**N-Acetylmethionine (entries 1 to 179 of 358)**

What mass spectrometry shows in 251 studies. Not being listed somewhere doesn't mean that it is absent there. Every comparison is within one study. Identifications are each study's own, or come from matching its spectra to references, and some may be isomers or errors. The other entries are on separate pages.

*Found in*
blood plasma (Homo sapiens)  18 studies
liver (Mus musculus)  16 studies
blood serum (Mus musculus)  15 studies
blood serum (Homo sapiens)  11 studies
blood plasma (Mus musculus)  11 studies
feces (Homo sapiens)  9 studies
urine (Homo sapiens)  7 studies
cecal contents (Mus musculus)  7 studies
heart (Mus musculus)  7 studies
lung (Mus musculus)  6 studies
kidney (Mus musculus)  5 studies
blood (Homo sapiens)  4 studies
K562 cells (Homo sapiens)  4 studies
feces (Mus musculus)  4 studies
cultured cells (Escherichia coli)  3 studies
A549 cells (Homo sapiens)  3 studies
HEK293 cells (Homo sapiens)  3 studies
bone marrow-derived macrophages (Mus musculus)  3 studies
small intestine contents (Mus musculus)  3 studies
spleen (Mus musculus)  3 studies
brain (Mus musculus)  3 studies
urine (Mus musculus)  3 studies
cecum (Mus musculus)  3 studies
skeletal muscle (Bos taurus)  2 studies
fibroblasts (Homo sapiens)  2 studies
cerebellum (Homo sapiens)  2 studies
red blood cells (Homo sapiens)  2 studies
small intestine (Mus musculus)  2 studies
CD8+ T cells (Mus musculus)  2 studies
CD4+ T cells (Mus musculus)  2 studies
retina (Mus musculus)  2 studies
colon contents (Mus musculus)  2 studies
frontal cortex (Mus musculus)  2 studies
hippocampus (Mus musculus)  2 studies
liver (Rattus norvegicus)  2 studies
hippocampus (Rattus norvegicus)  2 studies
right ventricle (Rattus norvegicus)  2 studies
blood plasma (Rattus norvegicus)  2 studies
lung (Rattus norvegicus)  2 studies
eggs (Aedes albopictus)  1 study
edible part (Allium cepa)  1 study
edible part (Allium sativum)  1 study
edible part (Beta vulgaris)  1 study
whole animal (Caenorhabditis elegans)  1 study
L1 larva (Caenorhabditis elegans)  1 study
MDCK cells (Canis lupus familiaris)  1 study
blood plasma (Canis lupus familiaris)  1 study
blood plasma (Capra hircus)  1 study
milk (Capra hircus)  1 study
edible part (Capsicum annuum)  1 study
hemolymph (Cherax tenuimanus)  1 study
mother bulb (Corydalis yanhusuo)  1 study
son bulb (Corydalis yanhusuo)  1 study
embryo (Danio rerio)  1 study
larva (Danio rerio)  1 study
brain (Danio rerio)  1 study
eye (Danio rerio)  1 study
fin (Danio rerio)  1 study
heart (Danio rerio)  1 study
intestine (Danio rerio)  1 study
liver (Danio rerio)  1 study
blood serum (Danio rerio)  1 study
edible part (Daucus carota)  1 study
cultured cells (Eggerthella lenta)  1 study
fruit (Eriobotrya japonica)  1 study
edible part (Fragaria x ananassa)  1 study
cultured cells (Fusobacterium nucleatum)  1 study
edible part (Glycine max)  1 study
infant stool (Homo sapiens)  1 study
RKO cells (Homo sapiens)  1 study
A549 cells (Homo sapiens with Rickettsia parkeri)  1 study
PLC cells (Homo sapiens)  1 study
SNU-668 cells (Homo sapiens)  1 study
pancreas (Homo sapiens)  1 study
scalp (Homo sapiens)  1 study
keratinocytes (Homo sapiens)  1 study
melanoma cells (Homo sapiens)  1 study
sputum (Homo sapiens)  1 study
BeWo cells (Homo sapiens)  1 study
pluripotent stem cells (Homo sapiens)  1 study
induced neurons (Homo sapiens)  1 study
prostate (Homo sapiens)  1 study
pancreatic cyst fluid (Homo sapiens)  1 study
blood serum (Homo sapiens with Plasmodium falciparum)  1 study
liver (Homo sapiens)  1 study
jejunum lumen (Homo sapiens)  1 study
8988T cells (Homo sapiens)  1 study
xenograft tumor (Homo sapiens with Mus musculus)  1 study
HK-2 cells (Homo sapiens)  1 study
786-O cells (Homo sapiens)  1 study
786-M1A cells (Homo sapiens)  1 study
786-M2A cells (Homo sapiens)  1 study
HOG cells (Homo sapiens)  1 study
midbrain organoids (Homo sapiens)  1 study
saliva (Homo sapiens)  1 study
intestinal lumen (Homo sapiens)  1 study
stool (Homo sapiens)  1 study
neutrophils (Homo sapiens)  1 study
thyroid (Homo sapiens)  1 study
fallopian tube epithelial cells (Homo sapiens)  1 study
ovarian cancer cells (Homo sapiens)  1 study
amniotic fluid (Homo sapiens)  1 study
inferior temporal gyrus (Homo sapiens)  1 study
KURAMOCHI cells (Homo sapiens)  1 study
cerebrospinal fluid (Homo sapiens)  1 study
U2OS cells (Homo sapiens)  1 study
BT-474 cells (Homo sapiens)  1 study
pulmonary artery smooth muscle cells (Homo sapiens)  1 study
red blood cells (Homo sapiens with Plasmodium falciparum)  1 study
SEM cells (Homo sapiens)  1 study
monocytes (Homo sapiens)  1 study
vitreous humor (Homo sapiens)  1 study
HEK293T cells (Homo sapiens)  1 study
IMR-90 cells (Homo sapiens)  1 study
clear cell renal cell carcinoma (Homo sapiens)  1 study
kidney (Homo sapiens)  1 study
lymphoblastoid cell lines (Homo sapiens)  1 study
neural progenitor cells (Homo sapiens)  1 study
iPSC-derived forebrain neurons (Homo sapiens)  1 study
NALM-6 cells (Homo sapiens)  1 study
glioma stem cells (Homo sapiens)  1 study
edible part (Lactuca sativa)  1 study
liver (Macaca fascicularis)  1 study
blood serum (Macaca fascicularis)  1 study
hepatic portal vein serum (Macaca fascicularis)  1 study
edible part (Malus domestica)  1 study
silage (Medicago sativa)  1 study
spleen (Mesocricetus auratus)  1 study
cecal contents (Mesocricetus auratus)  1 study
ileal contents (Mus musculus)  1 study
large intestine (Mus musculus)  1 study
bone marrow (Mus musculus)  1 study
hindbrain (Mus musculus)  1 study
NIH-3T3 cells (Mus musculus)  1 study
glioblastoma neurospheres (Mus musculus)  1 study
placenta (Mus musculus)  1 study
cecal contents (Mus musculus with Clostridioides difficile)  1 study
blood (Mus musculus)  1 study
cecal contents (Mus musculus with Bacteroides thetaiotaomicron with Collinsella aerofaciens with Eubacterium rectale with Parabacteroides distasonis with Edwardsiella tarda)  1 study
cecal contents (Mus musculus with Bacteroides thetaiotaomicron with Collinsella aerofaciens with Eubacterium rectale with Parabacteroides distasonis with Edwardsiella tarda with Clostridium sporogenes)  1 study
cecal contents (Mus musculus with Bacteroides thetaiotaomicron)  1 study
cecal contents (Mus musculus with Clostridium sporogenes)  1 study
cecal contents (Mus musculus with Citrobacter portucalensis)  1 study
feces (Mus musculus with Bacteroides thetaiotaomicron with Collinsella aerofaciens with Eubacterium rectale with Parabacteroides distasonis with Edwardsiella tarda)  1 study
feces (Mus musculus with Bacteroides thetaiotaomicron with Collinsella aerofaciens with Eubacterium rectale with Parabacteroides distasonis with Edwardsiella tarda with Clostridium sporogenes)  1 study
feces (Mus musculus with Bacteroides thetaiotaomicron)  1 study
feces (Mus musculus with Clostridium sporogenes)  1 study
blood serum (Mus musculus with Bacteroides thetaiotaomicron)  1 study
blood serum (Mus musculus with Clostridium sporogenes)  1 study
urine (Mus musculus with Bacteroides thetaiotaomicron with Collinsella aerofaciens with Eubacterium rectale with Parabacteroides distasonis with Edwardsiella tarda)  1 study
urine (Mus musculus with Bacteroides thetaiotaomicron with Collinsella aerofaciens with Eubacterium rectale with Parabacteroides distasonis with Edwardsiella tarda with Clostridium sporogenes)  1 study
urine (Mus musculus with Bacteroides thetaiotaomicron)  1 study
urine (Mus musculus with Clostridium sporogenes)  1 study
cecal contents (Mus musculus with Anaerostipes sp.)  1 study
feces (Mus musculus with Anaerostipes sp.)  1 study
feces (Mus musculus with Citrobacter portucalensis)  1 study
blood serum (Mus musculus with Citrobacter portucalensis)  1 study
urine (Mus musculus with Citrobacter portucalensis)  1 study
blood plasma (Mus musculus with Plasmodium chabaudi)  1 study
podocytes (Mus musculus)  1 study
skeletal muscle (tibialis anterior) (Mus musculus)  1 study
skeletal muscle (upper arm) (Mus musculus)  1 study
cecum (Mus musculus with Escherichia coli)  1 study
cecum (Mus musculus with microbial community)  1 study
intestinal epithelial cells (Mus musculus)  1 study
Fh1fl/fl cells (Mus musculus)  1 study
Fh1-/- cells (Mus musculus)  1 study
kidney epithelial cells (Mus musculus)  1 study
mesenchymal stem cells (Mus musculus)  1 study
spleen B cells (Mus musculus)  1 study
hypothalamus neurons (Mus musculus)  1 study
cecal contents (Mus musculus with Eggerthella lenta)  1 study
large intestine contents (Mus musculus)  1 study
large intestine contents (Mus musculus with Eggerthella lenta)  1 study
small intestine contents (Mus musculus with Eggerthella lenta)  1 study
choroid plexus (Mus musculus)  1 study
cultured kidney cells (Mus musculus)  1 study
HY19636 cells (Mus musculus)  1 study
MEL cells (Mus musculus)  1 study